Pyruvate dehydrogenase E1 component subunit beta (APZ42_026897) in Daphnia magna

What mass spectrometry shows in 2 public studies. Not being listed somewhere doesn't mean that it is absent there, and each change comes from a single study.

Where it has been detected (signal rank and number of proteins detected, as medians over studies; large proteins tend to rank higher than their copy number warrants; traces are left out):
  whole organism: rank 280 of 2300 (1 study)
  whole body: rank 380 of 4400 (1 study)
  gut: rank 520 of 5000 (1 study)